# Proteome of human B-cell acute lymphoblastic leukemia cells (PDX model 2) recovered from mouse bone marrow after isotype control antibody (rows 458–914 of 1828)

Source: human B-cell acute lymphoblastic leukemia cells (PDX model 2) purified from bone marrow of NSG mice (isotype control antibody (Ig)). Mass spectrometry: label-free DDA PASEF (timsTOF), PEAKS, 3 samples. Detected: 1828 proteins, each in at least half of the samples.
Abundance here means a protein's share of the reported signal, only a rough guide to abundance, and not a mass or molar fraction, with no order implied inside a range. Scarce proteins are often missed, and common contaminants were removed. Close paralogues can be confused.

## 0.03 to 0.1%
- ADNP Activity-dependent neuroprotector homeobox protein
- ADSL Adenylosuccinate lyase
- ALDOC Fructose-bisphosphate aldolase C
- APEH Acylamino-acid-releasing enzyme
- ARHGEF2 Rho guanine nucleotide exchange factor 2
- ATG4B Cysteine protease ATG4B
- ATP2A3 Sarcoplasmic/endoplasmic reticulum calcium ATPase 3
- ATP5F1A ATP synthase F(1) complex subunit alpha, mitochondrial
- ATP5MF ATP synthase F(0) complex subunit f, mitochondrial
- ATXN2L Ataxin-2-like protein
- BAG6 Large proline-rich protein BAG6
- BCAS2 Pre-mRNA-splicing factor SPF27
- BLMH Bleomycin hydrolase
- BZW2 eIF5-mimic protein 1
- CAP1 Adenylyl cyclase-associated protein 1
- CAT Catalase
- CHCHD2P9 Putative coiled-coil-helix-coiled-coil-helix domain-containing protein CHCHD2P9, mitochondrial
- CNN2 Calponin-2
- COPG1 Coatomer subunit gamma-1
- COPS2 COP9 signalosome complex subunit 2
- CPSF7 Cleavage and polyadenylation specificity factor subunit 7
- CYB5B Cytochrome b5 type B
- CYRIB CYFIP-related Rac1 interactor B
- DCTPP1 dCTP pyrophosphatase 1
- DCXR L-xylulose reductase
- DDX23 Probable ATP-dependent RNA helicase DDX23
- DDX5 Probable ATP-dependent RNA helicase DDX5
- DDX6 Probable ATP-dependent RNA helicase DDX6
- DKC1 H/ACA ribonucleoprotein complex subunit DKC1
- DNAJA2 DnaJ homolog subfamily A member 2
- DYNLRB1 Dynein light chain roadblock-type 1
- EEF1E1 Eukaryotic translation elongation factor 1 epsilon-1
- EFHD2 EF-hand domain-containing protein D2
- EIF2S3 Eukaryotic translation initiation factor 2 subunit 3
- EIF3K Eukaryotic translation initiation factor 3 subunit K
- EIF3M Eukaryotic translation initiation factor 3 subunit M
- EIF4G1 Eukaryotic translation initiation factor 4 gamma 1
- FCRLA Fc receptor-like A
- FTL Ferritin light chain
- GCDH Glutaryl-CoA dehydrogenase, mitochondrial
- GEMIN5 Gem-associated protein 5
- GLOD4 Glyoxalase domain-containing protein 4
- GLUD1 Glutamate dehydrogenase 1, mitochondrial
- GPX1 Glutathione peroxidase 1
- GRHPR Glyoxylate reductase/hydroxypyruvate reductase
- HLA-DPB1 HLA class II histocompatibility antigen, DP beta 1 chain
- HP1BP3 Heterochromatin protein 1-binding protein 3
- HPRT1 Hypoxanthine-guanine phosphoribosyltransferase
- HSPA1A Heat shock 70 kDa protein 1A
- IARS2 Isoleucine--tRNA ligase, mitochondrial
- KPNA2 Importin subunit alpha-1
- LIG1 DNA ligase 1
- LRRC47 Leucine-rich repeat-containing protein 47
- LSM4 U6 snRNA-associated Sm-like protein LSm4
- MBNL1 Muscleblind-like protein 1
- MCCC2 Methylcrotonoyl-CoA carboxylase beta chain, mitochondrial
- MT-CO2 Cytochrome c oxidase subunit 2
- MTAP S-methyl-5'-thioadenosine phosphorylase
- MTHFD1L Monofunctional C1-tetrahydrofolate synthase, mitochondrial
- MYBBP1A Myb-binding protein 1A
- NCAPD2 Condensin complex subunit 1
- NCAPH Condensin complex subunit 2
- NHERF1 Na(+)/H(+) exchange regulatory cofactor NHE-RF1
- P4HB Protein disulfide-isomerase
- PABPC1 Polyadenylate-binding protein 1
- PABPC4 Polyadenylate-binding protein 4
- PAFAH1B2 Platelet-activating factor acetylhydrolase IB subunit alpha2
- PCMT1 Protein-L-isoaspartate(D-aspartate) O-methyltransferase
- PDHB Pyruvate dehydrogenase E1 component subunit beta, mitochondrial
- PDS5A Sister chromatid cohesion protein PDS5 homolog A
- PNN Pinin
- PPIB Peptidyl-prolyl cis-trans isomerase B
- PPM1G Protein phosphatase 1G
- PPP2CB Serine/threonine-protein phosphatase 2A catalytic subunit beta isoform
- PPP6C Serine/threonine-protein phosphatase 6 catalytic subunit
- PSIP1 PC4 and SFRS1-interacting protein
- PSMB6 Proteasome subunit beta type-6
- PSMB8 Proteasome subunit beta type-8
- PSMD13 26S proteasome non-ATPase regulatory subunit 13
- PYM1 Partner of Y14 and mago
- RAP1B Ras-related protein Rap-1b
- RPL39 Large ribosomal subunit protein eL39
- RPL9 Large ribosomal subunit protein uL6
- RPS2 Small ribosomal subunit protein uS5
- RPS3A Small ribosomal subunit protein eS1
- RPS5 Small ribosomal subunit protein uS7
- RRBP1 Ribosome-binding protein 1
- RRM1 Ribonucleoside-diphosphate reductase large subunit
- SDHB Succinate dehydrogenase [ubiquinone] iron-sulfur subunit, mitochondrial
- SEPHS1 Selenide, water dikinase 1
- SLC25A11 Mitochondrial 2-oxoglutarate/malate carrier protein
- SMC2 Structural maintenance of chromosomes protein 2
- SMCHD1 Structural maintenance of chromosomes flexible hinge domain-containing protein 1
- SNRPA1 U2 small nuclear ribonucleoprotein A'
- SNW1 SNW domain-containing protein 1
- SNX1 Sorting nexin-1
- SNX5 Sorting nexin-5
- SRM Spermidine synthase
- STX7 Syntaxin-7
- SUMO2 Small ubiquitin-related modifier 2
- SWAP70 Switch-associated protein 70
- THRAP3 Thyroid hormone receptor-associated protein 3
- TOMM34 Mitochondrial import receptor subunit TOM34
- USO1 General vesicular transport factor p115
- VDAC2 Non-selective voltage-gated ion channel VDAC2
- VDAC3 Non-selective voltage-gated ion channel VDAC3
- VPS35 Vacuolar protein sorting-associated protein 35
- VRK1 Serine/threonine-protein kinase VRK1
- YTHDF2 YTH domain-containing family protein 2
- ZC3HAV1 Zinc finger CCCH-type antiviral protein 1
- ZNF207 BUB3-interacting and GLEBS motif-containing protein ZNF207

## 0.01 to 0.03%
- ABHD10 Palmitoyl-protein thioesterase ABHD10, mitochondrial
- ACADVL Very long-chain specific acyl-CoA dehydrogenase, mitochondrial
- ACAP1 Arf-GAP with coiled-coil, ANK repeat and PH domain-containing protein 1
- ACTG1 Actin, cytoplasmic 2
- ACTN4 Alpha-actinin-4
- ADH5 Alcohol dehydrogenase class-3
- ADI1 Acireductone dioxygenase
- ADRM1 Proteasomal ubiquitin receptor ADRM1
- AFG3L2 Mitochondrial inner membrane m-AAA protease component AFG3L2
- AGL Glycogen debranching enzyme
- AHCYL1 S-adenosylhomocysteine hydrolase-like protein 1
- AIFM1 Apoptosis-inducing factor 1, mitochondrial
- AKR1A1 Aldo-keto reductase family 1 member A1
- ALDH5A1 Succinate-semialdehyde dehydrogenase, mitochondrial
- ALYREF THO complex subunit 4
- ANP32CP Putative uncharacterized protein ANP32CP
- ANXA1 Annexin A1
- ANXA5 Annexin A5
- ANXA7 Annexin A7
- AP2M1 AP-2 complex subunit mu
- ARFGAP2 ADP-ribosylation factor GTPase-activating protein 2
- ARHGAP17 Rho GTPase-activating protein 17
- ARHGEF1 Rho guanine nucleotide exchange factor 1
- ARHGEF7 Rho guanine nucleotide exchange factor 7
- ARPC1B Actin-related protein 2/3 complex subunit 1B
- ATP1B3 Sodium/potassium-transporting ATPase subunit beta-3
- ATP5IF1 ATPase inhibitor, mitochondrial
- ATP5ME ATP synthase F(0) complex subunit e, mitochondrial
- ATP5MG ATP synthase F(0) complex subunit g, mitochondrial
- ATP5PB ATP synthase peripheral stalk subunit b, mitochondrial
- ATP5PF ATP synthase peripheral stalk subunit F6, mitochondrial
- B2M Beta-2-microglobulin
- BAX Apoptosis regulator BAX
- BCAT1 Branched-chain-amino-acid aminotransferase, cytosolic
- BCAT2 Branched-chain-amino-acid aminotransferase, mitochondrial
- BPNT1 3'(2'),5'-bisphosphate nucleotidase 1
- BRI3BP BRI3-binding protein
- BTF3L4 Transcription factor BTF3 homolog 4
- BUD31 Protein BUD31 homolog
- CALU Calumenin
- CAND2 Cullin-associated NEDD8-dissociated protein 2
- CAPN1 Calpain-1 catalytic subunit
- CARM1 Histone-arginine methyltransferase CARM1
- CD19 B-lymphocyte antigen CD19
- CD2BP2 CD2 antigen cytoplasmic tail-binding protein 2
- CD81 CD81 antigen
- CDC40 Pre-mRNA-processing factor 17
- CHCHD3 MICOS complex subunit MIC19
- CHORDC1 Cysteine and histidine-rich domain-containing protein 1
- CIAPIN1 Anamorsin
- CISD1 CDGSH iron-sulfur domain-containing protein 1
- CKS1B Cyclin-dependent kinases regulatory subunit 1
- CLNS1A Methylosome subunit pICln
- CNPY2 Protein canopy homolog 2
- COMT Catechol O-methyltransferase
- COPB1 Coatomer subunit beta
- COPG2 Coatomer subunit gamma-2
- COPS3 COP9 signalosome complex subunit 3
- COPZ1 Coatomer subunit zeta-1
- CORO7 Coronin-7
- COX6A1 Cytochrome c oxidase subunit 6A1, mitochondrial
- CPSF1 Cleavage and polyadenylation specificity factor subunit 1
- CPSF3 Cleavage and polyadenylation specificity factor subunit 3
- CPT1A Carnitine O-palmitoyltransferase 1, liver isoform
- CRKL Crk-like protein
- CRNKL1 Crooked neck-like protein 1
- CSTF1 Cleavage stimulation factor subunit 1
- CSTF3 Cleavage stimulation factor subunit 3
- CTBP1 C-terminal-binding protein 1
- CTSS Cathepsin S
- CTSZ Cathepsin Z
- CUL3 Cullin-3
- CUTA Protein CutA
- CYC1 Cytochrome c1, heme protein, mitochondrial
- CZIB CXXC motif containing zinc binding protein
- DARS2 Aspartate--tRNA ligase, mitochondrial
- DCPS m7GpppX diphosphatase
- DCTN2 Dynactin subunit 2
- DDRGK1 DDRGK domain-containing protein 1
- DDTL D-dopachrome decarboxylase-like protein
- DDX3X ATP-dependent RNA helicase DDX3X
- DDX42 ATP-dependent RNA helicase DDX42
- DECR1 2,4-dienoyl-CoA reductase [(3E)-enoyl-CoA-producing], mitochondrial
- DENR Density-regulated protein
- DHODH Dihydroorotate dehydrogenase (quinone), mitochondrial
- DHX30 ATP-dependent RNA helicase DHX30
- DLST Dihydrolipoyllysine-residue succinyltransferase component of 2-oxoglutarate dehydrogenase complex, mitochondrial
- DNAAF5 Dynein axonemal assembly factor 5
- DNAJC2 DnaJ homolog subfamily C member 2
- DNAJC9 DnaJ homolog subfamily C member 9
- DNM1L Dynamin-1-like protein
- DNM2 Dynamin-2
- DPP3 Dipeptidyl peptidase 3
- DPYSL3 Dihydropyrimidinase-related protein 3
- DYNC1H1 Cytoplasmic dynein 1 heavy chain 1
- EBP 3-beta-hydroxysteroid-Delta(8),Delta(7)-isomerase
- ECHS1 Enoyl-CoA hydratase, mitochondrial
- ECI1 Enoyl-CoA delta isomerase 1, mitochondrial
- EIF2A Eukaryotic translation initiation factor 2A
- EIF4G2 Eukaryotic translation initiation factor 4 gamma 2
- EIF4G3 Eukaryotic translation initiation factor 4 gamma 3
- ELAC2 Zinc phosphodiesterase ELAC protein 2
- ERAP1 Endoplasmic reticulum aminopeptidase 1
- ERP44 Endoplasmic reticulum resident protein 44
- ESD S-formylglutathione hydrolase
- ETFB Electron transfer flavoprotein subunit beta
- EXOSC3 Exosome complex component RRP40
- EXOSC4 Exosome complex component RRP41
- EXOSC9 Exosome complex component RRP45
- FAM98B Protein FAM98B
- FKBP3 Peptidyl-prolyl cis-trans isomerase FKBP3
- FLNA Filamin-A
- FRG1 Protein FRG1
- FTH1 Ferritin heavy chain
- FUBP3 Far upstream element-binding protein 3
- GADD45GIP1 Large ribosomal subunit protein mL64
- GATAD2B Transcriptional repressor p66-beta
- GATD3 Glutamine amidotransferase-like class 1 domain-containing protein 3, mitochondrial
- GCN1 Stalled ribosome sensor GCN1
- GET3 ATPase GET3
- GLRX Glutaredoxin-1
- GNAS Guanine nucleotide-binding protein G(s) subunit alpha isoforms short
- GOT1 Aspartate aminotransferase, cytoplasmic
- GPS1 COP9 signalosome complex subunit 1
- GRPEL1 GrpE protein homolog 1, mitochondrial
- GRSF1 G-rich sequence factor 1
- GSR Glutathione reductase, mitochondrial
- GSS Glutathione synthetase
- GSTK1 Glutathione S-transferase kappa 1
- GSTO1 Glutathione S-transferase omega-1
- GTF2F1 General transcription factor IIF subunit 1
- HDGF Hepatoma-derived growth factor
- HIP1R Huntingtin-interacting protein 1-related protein
- HK2 Hexokinase-2
- HMOX2 Heme oxygenase 2
- HSD17B12 Very-long-chain 3-oxoacyl-CoA reductase
- HSP90AB4P Putative heat shock protein HSP 90-beta 4
- HTATSF1 17S U2 SnRNP complex component HTATSF1
- IDH3B Isocitrate dehydrogenase [NAD] subunit beta, mitochondrial
- IL16 Pro-interleukin-16
- IPO4 Importin-4
- ISG20 Interferon-stimulated gene 20 kDa protein
- ISYNA1 Inositol-3-phosphate synthase 1
- JPT2 Jupiter microtubule associated homolog 2
- KIF5C Kinesin heavy chain isoform 5C
- KRT20 Keratin, type I cytoskeletal 20
- KTN1 Kinectin
- KYAT3 Kynurenine--oxoglutarate transaminase 3
- LCP1 Plastin-2
- LETM1 Mitochondrial proton/calcium exchanger protein
- LMAN1 Protein ERGIC-53
- LRRC59 Leucine-rich repeat-containing protein 59
- LSM12 Protein LSM12
- LSM14A Protein LSM14 homolog A
- LSM7 U6 snRNA-associated Sm-like protein LSm7
- LUC7L3 Luc7-like protein 3
- MAD2L1 Mitotic spindle assembly checkpoint protein MAD2A
- MAT1A S-adenosylmethionine synthase isoform type-1
- METAP2 Methionine aminopeptidase 2
- MPST 3-mercaptopyruvate sulfurtransferase
- MRPL3 Large ribosomal subunit protein uL3m
- MRPL39 Large ribosomal subunit protein mL39
- MRPS18A Large ribosomal subunit protein mL66
- MRPS22 Small ribosomal subunit protein mS22
- MRPS31 Small ribosomal subunit protein mS31
- MSN Moesin
- MTDH Protein LYRIC
- MYADM Myeloid-associated differentiation marker
- MYO18A Unconventional myosin-XVIIIa
- NAPA Alpha-soluble NSF attachment protein
- NAXE NAD(P)H-hydrate epimerase
- NCAPG Condensin complex subunit 3
- NCBP1 Nuclear cap-binding protein subunit 1
- NCLN BOS complex subunit NCLN
- NDUFA8 NADH dehydrogenase [ubiquinone] 1 alpha subcomplex subunit 8
- NDUFB10 NADH dehydrogenase [ubiquinone] 1 beta subcomplex subunit 10
- NDUFB5 NADH dehydrogenase [ubiquinone] 1 beta subcomplex subunit 5, mitochondrial
- NDUFB9 NADH dehydrogenase [ubiquinone] 1 beta subcomplex subunit 9
- NDUFS2 NADH dehydrogenase [ubiquinone] iron-sulfur protein 2, mitochondrial
- NIBAN3 Protein Niban 3
- NIF3L1 NIF3-like protein 1
- NIPSNAP1 Protein NipSnap homolog 1
- NIT2 Omega-amidase NIT2
- NMT1 Glycylpeptide N-tetradecanoyltransferase 1
- NNT NAD(P) transhydrogenase, mitochondrial
- NPEPPS Puromycin-sensitive aminopeptidase
- NUDCD2 NudC domain-containing protein 2
- NUP153 Nuclear pore complex protein Nup153
- NUP214 Nuclear pore complex protein Nup214
- NUP50 Nuclear pore complex protein Nup50
- NUP93 Nuclear pore complex protein Nup93
- NXF1 Nuclear RNA export factor 1
- OAT Ornithine aminotransferase, mitochondrial
- OGFR Opioid growth factor receptor
- OGT UDP-N-acetylglucosamine--peptide N-acetylglucosaminyltransferase 110 kDa subunit
- OLA1 Obg-like ATPase 1
- PACSIN2 Protein kinase C and casein kinase substrate in neurons protein 2
- PALM2AKAP2 PALM2-AKAP2 fusion protein
- PBDC1 Protein PBDC1
- PBK Lymphokine-activated killer T-cell-originated protein kinase
- PBRM1 Protein polybromo-1
- PCNP PEST proteolytic signal-containing nuclear protein
- PDE12 2',5'-phosphodiesterase 12
- PDHA1 Pyruvate dehydrogenase E1 component subunit alpha, somatic form, mitochondrial
- PDS5B Sister chromatid cohesion protein PDS5 homolog B
- PEG10 Retrotransposon-derived protein PEG10
- PFDN4 Prefoldin subunit 4
- PGAM5 Serine/threonine-protein phosphatase PGAM5, mitochondrial
- PIK3AP1 Phosphoinositide 3-kinase adapter protein 1
- PITPNB Phosphatidylinositol transfer protein beta isoform
- PLEC Plectin
- PLIN2 Perilipin-2
- PM20D2 Xaa-Arg dipeptidase
- PMPCA Mitochondrial-processing peptidase subunit alpha
- POLD1 DNA polymerase delta catalytic subunit
- POLR2B DNA-directed RNA polymerase II subunit RPB2
- PPIE Peptidyl-prolyl cis-trans isomerase E
- PPIF Peptidyl-prolyl cis-trans isomerase F, mitochondrial
- PPIH Peptidyl-prolyl cis-trans isomerase H
- PPIL3 Peptidyl-prolyl cis-trans isomerase-like 3
- PPP1R12A Protein phosphatase 1 regulatory subunit 12A
- PPP1R18 Phostensin
- PPT1 Palmitoyl-protein thioesterase 1
- PQBP1 Polyglutamine-binding protein 1
- PRCC Proline-rich protein PRCC
- PRDX4 Peroxiredoxin-4
- PRDX5 Peroxiredoxin-5, mitochondrial
- PRKAR1A cAMP-dependent protein kinase type I-alpha regulatory subunit
- PRKAR2A cAMP-dependent protein kinase type II-alpha regulatory subunit
- PRPF38A Pre-mRNA-splicing factor 38A
- PRPS1 Ribose-phosphate pyrophosphokinase 1
- PRPS2 Ribose-phosphate pyrophosphokinase 2
- PRRC2C Protein PRRC2C
- PSMA1 Proteasome subunit alpha type-1
- PSMA2 Proteasome subunit alpha type-2
- PSMA7 Proteasome subunit alpha type-7
- PSMB2 Proteasome subunit beta type-2
- PSMB4 Proteasome subunit beta type-4
- PSMB5 Proteasome subunit beta type-5
- PSMB9 Proteasome subunit beta type-9
- PSMD12 26S proteasome non-ATPase regulatory subunit 12
- PSMD6 26S proteasome non-ATPase regulatory subunit 6
- PSMD9 26S proteasome non-ATPase regulatory subunit 9
- PSMG1 Proteasome assembly chaperone 1
- PSMG2 Proteasome assembly chaperone 2
- PYCR3 Pyrroline-5-carboxylate reductase 3
- PYGB Glycogen phosphorylase, brain form
- QTRT1 Queuine tRNA-ribosyltransferase catalytic subunit 1
- RAB1A Ras-related protein Rab-1A
- RAB21 Ras-related protein Rab-21
- RAD21 Double-strand-break repair protein rad21 homolog
- RBM17 Splicing factor 45
- RBMXL2 RNA-binding motif protein, X-linked-like-2
- RCC1 Regulator of chromosome condensation
- RECQL ATP-dependent DNA helicase Q1
- RFC3 Replication factor C subunit 3
- RGPD2 RANBP2-like and GRIP domain-containing protein 2
- RNF114 E3 ubiquitin-protein ligase RNF114
- RNH1 Ribonuclease inhibitor
- RNMT mRNA cap guanine-N(7) methyltransferase
- RO60 RNA-binding protein RO60
- RPA2 Replication protein A 32 kDa subunit
- RPL18A Large ribosomal subunit protein eL20
- RPL26 Large ribosomal subunit protein uL24
- RPN2 Dolichyl-diphosphooligosaccharide--protein glycosyltransferase subunit 2
- RPS27 Small ribosomal subunit protein eS27
- RRM2 Ribonucleoside-diphosphate reductase subunit M2
- RRP12 RRP12-like protein
- RRP1B Ribosomal RNA processing protein 1 homolog B
- RTF1 RNA polymerase-associated protein RTF1 homolog
- SAMHD1 Deoxynucleoside triphosphate triphosphohydrolase SAMHD1
- SART3 Spliceosome associated factor 3, U4/U6 recycling protein
- SBDS Ribosome maturation protein SBDS
- SCAMP3 Secretory carrier-associated membrane protein 3
- SCFD1 Sec1 family domain-containing protein 1
- SEC31A Protein transport protein Sec31A
- SEC61B Protein transport protein Sec61 subunit beta
- SELENOH Selenoprotein H
- SEPTIN2 Septin-2
- SF3B5 Splicing factor 3B subunit 5
- SF3B6 Splicing factor 3B subunit 6
- SH3GLB1 Endophilin-B1
- SH3GLB2 Endophilin-B2
- SKP1 S-phase kinase-associated protein 1
- SLC1A5 Neutral amino acid transporter B(0)
- SLC2A1 Solute carrier family 2, facilitated glucose transporter member 1
- SLC7A5 Large neutral amino acids transporter small subunit 1
- SMAP Small acidic protein
- SMARCA2 SWI/SNF-related matrix-associated actin-dependent regulator of chromatin subfamily A member 2
- SMARCD2 SWI/SNF-related matrix-associated actin-dependent regulator of chromatin subfamily D member 2
- SMARCE1 SWI/SNF-related matrix-associated actin-dependent regulator of chromatin subfamily E member 1
- SMNDC1 Survival of motor neuron-related-splicing factor 30
- SNAP23 Synaptosomal-associated protein 23
- SNRPGP15 Putative small nuclear ribonucleoprotein G-like protein 15
- SNU13 NHP2-like protein 1
- SRI Sorcin
- SRP72 Signal recognition particle subunit SRP72
- SRRT Serrate RNA effector molecule homolog
- SRSF11 Serine/arginine-rich splicing factor 11
- ST14 Suppressor of tumorigenicity 14 protein
- STK3 Serine/threonine-protein kinase 3
- STRBP Spermatid perinuclear RNA-binding protein
- SUPT5H Transcription elongation factor SPT5
- TBL2 Transducin beta-like protein 2
- TECR Very-long-chain enoyl-CoA reductase
- TERF2 Telomeric repeat-binding factor 2
- TFRC Transferrin receptor protein 1
- THYN1 Thymocyte nuclear protein 1
- TIMM50 Mitochondrial import inner membrane translocase subunit TIM50
- TIMM8A Mitochondrial import inner membrane translocase subunit Tim8 A
- TIPRL TIP41-like protein
- TMED9 Transmembrane emp24 domain-containing protein 9
- TMEM109 Voltage-gated monoatomic cation channel TMEM109
- TMEM43 Transmembrane protein 43
- TMX1 Thioredoxin-related transmembrane protein 1
- TOMM40 Mitochondrial import receptor subunit TOM40 homolog
- TOMM70 Mitochondrial import receptor subunit TOM70
- TPD52L2 Tumor protein D54
- TRABD TraB domain-containing protein
- TRIM25 E3 ubiquitin/ISG15 ligase TRIM25
- TRMT10C tRNA methyltransferase 10 homolog C
- TSR1 Pre-rRNA-processing protein TSR1 homolog
- TTC1 Tetratricopeptide repeat protein 1
- TUBB6 Tubulin beta-6 chain
- TWF2 Twinfilin-2
- TXLNA Alpha-taxilin
- TXNDC12 Thioredoxin domain-containing protein 12
- TXNL1 Thioredoxin-like protein 1
- TYMS Thymidylate synthase
- UBA6 Ubiquitin-like modifier-activating enzyme 6
- UBE2V2 Ubiquitin-conjugating enzyme E2 variant 2
- UBR5 E3 ubiquitin-protein ligase UBR5
- UBXN7 UBX domain-containing protein 7
- UFL1 E3 UFM1-protein ligase 1
- UQCRB Cytochrome b-c1 complex subunit 7
- USP10 Ubiquitin carboxyl-terminal hydrolase 10
- USP39 Ubiquitin carboxyl-terminal hydrolase 39
- USP9X Ubiquitin carboxyl-terminal hydrolase 9X
- VAMP8 Vesicle-associated membrane protein 8
- VAPA Vesicle-associated membrane protein-associated protein A
- VTA1 Vacuolar protein sorting-associated protein VTA1 homolog
- XRCC1 DNA repair protein XRCC1
- ZC3H4 Zinc finger CCCH domain-containing protein 4
- ZC3HAV1L Zinc finger CCCH-type antiviral protein 1-like
- ZNF326 DBIRD complex subunit ZNF326
- ZRANB2 Zinc finger Ran-binding domain-containing protein 2